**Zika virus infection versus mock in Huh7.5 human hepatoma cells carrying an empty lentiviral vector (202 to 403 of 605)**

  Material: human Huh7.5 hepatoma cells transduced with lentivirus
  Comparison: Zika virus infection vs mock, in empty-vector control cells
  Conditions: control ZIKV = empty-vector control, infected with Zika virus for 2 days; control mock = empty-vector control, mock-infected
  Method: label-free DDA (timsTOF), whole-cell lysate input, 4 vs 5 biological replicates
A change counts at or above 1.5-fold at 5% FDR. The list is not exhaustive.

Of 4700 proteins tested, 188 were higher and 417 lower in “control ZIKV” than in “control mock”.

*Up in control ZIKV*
gene,accession,protein_name,factor
CSRP1,P21291,Cysteine and glycine-rich protein 1,2.1-fold
UGDH,O60701,UDP-glucose 6-dehydrogenase,2.1-fold
ACSS2,Q9NR19,"Acetyl-coenzyme A synthetase, cytoplasmic",2.1-fold
USP14,P54578,Ubiquitin carboxyl-terminal hydrolase 14,2-fold
PSMA5,P28066,Proteasome subunit alpha type-5,2-fold
PSMB3,P49720,Proteasome subunit beta type-3,2-fold
SEC63,Q9UGP8,Translocation protein SEC63 homolog,2-fold
SERPINB9,P50453,Serpin B9,2-fold
PSMB5,P28074,Proteasome subunit beta type-5,2-fold
ANXA6,P08133,Annexin A6,2-fold
ANPEP,P15144,Aminopeptidase N,2-fold
SERPINB6,P35237,Serpin B6,2-fold
CAPN1,P07384,Calpain-1 catalytic subunit,2-fold
WDR77,Q9BQA1,Methylosome protein WDR77,2-fold
ACAP1,Q15027,"Arf-GAP with coiled-coil, ANK repeat and PH domain-containing protein 1",2-fold
PPIE,Q9UNP9,Peptidyl-prolyl cis-trans isomerase E,2-fold
TPM3,P06753,Tropomyosin alpha-3 chain,2-fold
RPS26/RPS26P11,P62854,Small ribosomal subunit protein eS26,2-fold
SLC1A4,P43007,Neutral amino acid transporter A,2-fold
TUBB2B,Q9BVA1,Tubulin beta-2B chain,2-fold
CSTB,P04080,Cystatin-B,1.9-fold
PSMC1,P62191,26S proteasome regulatory subunit 4,1.9-fold
NOL11,Q9H8H0,Nucleolar protein 11,1.9-fold
RPL35A,P18077,Large ribosomal subunit protein eL33,1.9-fold
AP1S1,P61966,AP-1 complex subunit sigma-1A,1.9-fold
TUBB3,Q13509,Tubulin beta-3 chain,1.9-fold
CIB1,Q99828,Calcium and integrin-binding protein 1,1.9-fold
PRDX5,P30044,"Peroxiredoxin-5, mitochondrial",1.9-fold
SERPINB1,P30740,Leukocyte elastase inhibitor,1.9-fold
RAB5B,P61020,Ras-related protein Rab-5B,1.9-fold
H2BC9/H2BC15/H2BC4/…,Q93079,Histone H2B type 1-H,1.9-fold
CCS,O14618,Copper chaperone for superoxide dismutase,1.9-fold
TUBB,P07437,Tubulin beta chain,1.9-fold
CPT1A,P50416,"Carnitine O-palmitoyltransferase 1, liver isoform",1.9-fold
ENO1,P06733,Alpha-enolase,1.9-fold
TFG,Q92734,Protein TFG,1.9-fold
DERA,Q9Y315,Deoxyribose-phosphate aldolase,1.9-fold
LASP1,Q14847,LIM and SH3 domain protein 1,1.9-fold
IGF2BP3,O00425,Insulin-like growth factor 2 mRNA-binding protein 3,1.9-fold
WDR75,Q8IWA0,WD repeat-containing protein 75,1.9-fold
GSTP1,P09211,Glutathione S-transferase P,1.9-fold
CFL1,P23528,Cofilin-1,1.9-fold
RRP9,O43818,U3 small nucleolar RNA-interacting protein 2,1.9-fold
WDR43,Q15061,WD repeat-containing protein 43,1.9-fold
SRSF6,Q13247,Serine/arginine-rich splicing factor 6,1.9-fold
SRP9,P49458,Signal recognition particle 9 kDa protein,1.9-fold
H0YC42,H0YC42,Tumor protein D52,1.9-fold
PARK7,Q99497,Parkinson disease protein 7,1.9-fold
DDX27,Q96GQ7,Probable ATP-dependent RNA helicase DDX27,1.9-fold
H2AC6/H2AC25/H2AC4,Q93077,Histone H2A type 1-C,1.9-fold
RBBP9,O75884,Serine hydrolase RBBP9,1.9-fold
CPNE3,O75131,Copine-3,1.9-fold
PTPA,Q15257,Serine/threonine-protein phosphatase 2A activator,1.9-fold
RDX,P35241,Radixin,1.8-fold
EEF1A1/EEF1A1P5,P68104,Elongation factor 1-alpha 1,1.8-fold
PDLIM1,O00151,PDZ and LIM domain protein 1,1.8-fold
RPLP0/RPLP0P6,P05388,Large ribosomal subunit protein uL10,1.8-fold
PTP4A1,Q93096,Protein tyrosine phosphatase type IVA 1,1.8-fold
DDAH2,O95865,Putative hydrolase DDAH2,1.8-fold
DSTN,P60981,Destrin,1.8-fold
DNAJC9,Q8WXX5,DnaJ homolog subfamily C member 9,1.8-fold
PSME1,Q06323,Proteasome activator complex subunit 1,1.8-fold
VCL,P18206,Vinculin,1.8-fold
CFL2,Q9Y281,Cofilin-2,1.8-fold
BIN1,O00499,Myc box-dependent-interacting protein 1,1.8-fold
FBL,P22087,rRNA 2'-O-methyltransferase fibrillarin,1.8-fold
GPX1,P07203,Glutathione peroxidase 1,1.8-fold
DCAF1,Q9Y4B6,DDB1- and CUL4-associated factor 1,1.8-fold
PMM2,O15305,Phosphomannomutase 2,1.8-fold
STMN1,P16949,Stathmin,1.8-fold
NCL,P19338,Nucleolin,1.8-fold
MAP4,P27816,Microtubule-associated protein 4,1.8-fold
EIF1AX/EIF1AY,P47813,"Eukaryotic translation initiation factor 1A, X-chromosomal",1.8-fold
ANXA5,P08758,Annexin A5,1.8-fold
U2AF2,P26368,Splicing factor U2AF 65 kDa subunit,1.8-fold
WASF2,Q9Y6W5,Actin-binding protein WASF2,1.7-fold
S100P,P25815,Protein S100-P,1.7-fold
NANS,Q9NR45,N-acetylneuraminate-9-phosphate synthase,1.7-fold
RAB1A,P62820,Ras-related protein Rab-1A,1.7-fold
SH3BGRL3,Q9H299,SH3 domain-binding glutamic acid-rich-like protein 3,1.7-fold
RPSA,P08865,Small ribosomal subunit protein uS2,1.7-fold
RPL13,P26373,Large ribosomal subunit protein eL13,1.7-fold
AKR1A1,P14550,Aldo-keto reductase family 1 member A1,1.7-fold
ANP32E,Q9BTT0,Acidic leucine-rich nuclear phosphoprotein 32 family member E,1.7-fold
CDV3,Q9UKY7,Protein CDV3 homolog,1.7-fold
RPRD1B,Q9NQG5,Regulation of nuclear pre-mRNA domain-containing protein 1B,1.7-fold
OLA1,Q9NTK5,Obg-like ATPase 1,1.7-fold
AP1B1,Q10567,AP-1 complex subunit beta-1,1.7-fold

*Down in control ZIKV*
gene,protein_id,name,factor
POLE,Q07864,DNA polymerase epsilon catalytic subunit A,3.9-fold
RRM2,P31350,Ribonucleoside-diphosphate reductase subunit M2,3.9-fold
NCAPD3,P42695,Condensin-2 complex subunit D3,3.9-fold
POLR1A,O95602,DNA-directed RNA polymerase I subunit RPA1,3.8-fold
NCAPG2,Q86XI2,Condensin-2 complex subunit G2,3.8-fold
PRIM1,P49642,DNA primase small subunit,3.7-fold
UNG,P13051,Uracil-DNA glycosylase,3.7-fold
MKLN1,Q9UL63,Muskelin,3.6-fold
ABCA1,O95477,Phospholipid-transporting ATPase ABCA1,3.6-fold
TNRC6B,Q9UPQ9,Trinucleotide repeat-containing gene 6B protein,3.6-fold
CLK3,P49761,Dual specificity protein kinase CLK3,3.5-fold
UCK2,Q9BZX2,Uridine-cytidine kinase 2,3.5-fold
PLOD1,Q02809,"Procollagen-lysine,2-oxoglutarate 5-dioxygenase 1",3.5-fold
PIAS1,O75925,E3 SUMO-protein ligase PIAS1,3.5-fold
CCNB1,P14635,G2/mitotic-specific cyclin-B1,3.5-fold
SUDS3,Q9H7L9,Sin3 histone deacetylase corepressor complex component SDS3,3.5-fold
RCN2,Q14257,Reticulocalbin-2,3.5-fold
DHX37,Q8IY37,Probable ATP-dependent RNA helicase DHX37,3.4-fold
GUSB,P08236,Beta-glucuronidase,3.4-fold
DDX49,Q9Y6V7,Probable ATP-dependent RNA helicase DDX49,3.4-fold
RIOX1,Q9H6W3,Ribosomal oxygenase 1,3.3-fold
PARP2,Q9UGN5,Poly [ADP-ribose] polymerase 2,3.3-fold
UBAC1,Q9BSL1,Ubiquitin-associated domain-containing protein 1,3.3-fold
SDF4,Q9BRK5,45 kDa calcium-binding protein,3.3-fold
LRP1,Q07954,Prolow-density lipoprotein receptor-related protein 1,3.3-fold
MED27,Q6P2C8,Mediator of RNA polymerase II transcription subunit 27,3.3-fold
TRIP12,Q14669,E3 ubiquitin-protein ligase TRIP12,3.3-fold
PIGG,Q5H8A4,"GPI ethanolamine phosphate transferase 2, catalytic subunit",3.3-fold
NCOA2,Q15596,Nuclear receptor coactivator 2,3.2-fold
HNF4A,P41235,Hepatocyte nuclear factor 4-alpha,3.2-fold
CDK1,P06493,Cyclin-dependent kinase 1,3.2-fold
RAF1,P04049,RAF proto-oncogene serine/threonine-protein kinase,3.2-fold
JAG1,P78504,Protein jagged-1,3.2-fold
POLR2B,P30876,DNA-directed RNA polymerase II subunit RPB2,3.2-fold
DNAJB14,Q8TBM8,DnaJ homolog subfamily B member 14,3.2-fold
PECAM1,P16284,Platelet endothelial cell adhesion molecule,3.2-fold
POLRMT,O00411,"DNA-directed RNA polymerase, mitochondrial",3.1-fold
FURIN,P09958,Furin,3.1-fold
POLA2,Q14181,DNA polymerase alpha subunit B,3.1-fold
POLR2A,P24928,DNA-directed RNA polymerase II subunit RPB1,3.1-fold
AHCTF1,Q8WYP5,Protein ELYS,3.1-fold
ZFC3H1,O60293,Zinc finger C3H1 domain-containing protein,3-fold
SUMF2,Q8NBJ7,Inactive C-alpha-formylglycine-generating enzyme 2,3-fold
MED12,Q93074,Mediator of RNA polymerase II transcription subunit 12,3-fold
ZC3H11A,O75152,Zinc finger CCCH domain-containing protein 11A,3-fold
STX6,O43752,Syntaxin-6,3-fold
WAC,Q9BTA9,WW domain-containing adapter protein with coiled-coil,2.9-fold
HNF1B,P35680,Hepatocyte nuclear factor 1-beta,2.9-fold
ZMYM3,Q14202,Zinc finger MYM-type protein 3,2.9-fold
POGLUT2,Q6UW63,Protein O-glucosyltransferase 2,2.9-fold
POLDIP3,Q9BY77,Polymerase delta-interacting protein 3,2.9-fold
ANKRD52,Q8NB46,Serine/threonine-protein phosphatase 6 regulatory ankyrin repeat subunit C,2.9-fold
DNAJC16,Q9Y2G8,DnaJ homolog subfamily C member 16,2.9-fold
CD81,P60033,CD81 antigen,2.9-fold
HIGD1A,Q9Y241,"HIG1 domain family member 1A, mitochondrial",2.9-fold
RIF1,Q5UIP0,Telomere-associated protein RIF1,2.8-fold
KDM6A,O15550,Lysine-specific demethylase 6A,2.8-fold
POLR1B,Q9H9Y6,DNA-directed RNA polymerase I subunit RPA2,2.8-fold
ASGR2,P07307,Asialoglycoprotein receptor 2,2.8-fold
TCAF1,Q9Y4C2,TRPM8 channel-associated factor 1,2.8-fold
NAGA,P17050,Alpha-N-acetylgalactosaminidase,2.8-fold
PBXIP1,Q96AQ6,Pre-B-cell leukemia transcription factor-interacting protein 1,2.8-fold
NUP153,P49790,Nuclear pore complex protein Nup153,2.8-fold
GPX7,Q96SL4,Glutathione peroxidase 7,2.7-fold
CHCHD2/CHCHD2P9,Q9Y6H1,Coiled-coil-helix-coiled-coil-helix domain-containing protein 2,2.7-fold
EIF2AK2,P19525,"Interferon-induced, double-stranded RNA-activated protein kinase",2.7-fold
NOB1,Q9ULX3,RNA-binding protein NOB1,2.7-fold
DDX56,Q9NY93,Probable ATP-dependent RNA helicase DDX56,2.7-fold
KIFC1,Q9BW19,Kinesin-like protein KIFC1,2.7-fold
PHF3,Q92576,PHD finger protein 3,2.7-fold
NCAPH2,Q6IBW4,Condensin-2 complex subunit H2,2.7-fold
CHID1,Q9BWS9,Chitinase domain-containing protein 1,2.7-fold
TMEM30A,Q9NV96,Cell cycle control protein 50A,2.7-fold
TADA3,O75528,Transcriptional adapter 3,2.6-fold
UGT8,Q16880,2-hydroxyacylsphingosine 1-beta-galactosyltransferase,2.6-fold
LGMN,Q99538,Legumain,2.6-fold
TOR1AIP2,Q8NFQ8,Torsin-1A-interacting protein 2,2.6-fold
RBM3,P98179,RNA-binding protein 3,2.6-fold
MTO1,Q9Y2Z2,"5-taurinomethyluridine-[tRNA] synthase subunit MTO1, mitochondrial",2.6-fold
PDE3B,Q13370,"cGMP-inhibited 3',5'-cyclic phosphodiesterase 3B",2.6-fold
HSBP1,O75506,Heat shock factor-binding protein 1,2.6-fold
PNO1,Q9NRX1,RNA-binding protein PNO1,2.6-fold
TBL1X,O60907,F-box-like/WD repeat-containing protein TBL1X,2.6-fold
JAK1,P23458,Tyrosine-protein kinase JAK1,2.6-fold
TMEM237,Q96Q45,Transmembrane protein 237,2.5-fold
PIP5K1A,Q99755,Phosphatidylinositol 4-phosphate 5-kinase type-1 alpha,2.5-fold
UTP20,O75691,Small subunit processome component 20 homolog,2.5-fold
GUCY2C,P25092,Guanylyl cyclase C,2.5-fold
SON,P18583,Protein SON,2.5-fold

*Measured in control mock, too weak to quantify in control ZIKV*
gene_name,protein_id,protein,replicates_detected
MEP1A,Q16819,Meprin A subunit alpha,5/5
BRDT,Q58F21,Bromodomain testis-specific protein,4/5
PJA2,O43164,E3 ubiquitin-protein ligase Praja-2,5/5
ITM2C,Q9NQX7,Integral membrane protein 2C,5/5
SPEN,Q96T58,Msx2-interacting protein,4/5
ATP6AP1,Q15904,V-type proton ATPase subunit S1,5/5
MYL6B,P14649,Myosin light chain 6B,5/5
MTG1,Q9BT17,Mitochondrial ribosome-associated GTPase 1,5/5
FRRS1,Q6ZNA5,Ferric-chelate reductase 1,5/5
TMBIM6,P55061,Bax inhibitor 1,5/5
CHAF1A,Q13111,Chromatin assembly factor 1 subunit A,5/5
MED25,Q71SY5,Mediator of RNA polymerase II transcription subunit 25,5/5
CENPH,Q9H3R5,Centromere protein H,5/5
MLF2,Q15773,Myeloid leukemia factor 2,5/5
ZNF217,O75362,Zinc finger protein 217,5/5
YIPF4,Q9BSR8,Protein YIPF4,4/5
TAF6L,Q9Y6J9,TAF6-like RNA polymerase II p300/CBP-associated factor-associated factor 65 kDa subunit 6L,4/5
ORM2,P19652,Alpha-1-acid glycoprotein 2,4/5
GREB1,Q4ZG55,Protein GREB1,5/5
SDC4,P31431,Syndecan-4,4/5
CTSV,O60911,Cathepsin L2,5/5
AGRN,O00468,Agrin,5/5
RAD54L2,Q9Y4B4,Helicase ARIP4,4/5
HECTD1,Q9ULT8,E3 ubiquitin-protein ligase HECTD1,5/5
KANSL3,Q9P2N6,KAT8 regulatory NSL complex subunit 3,4/5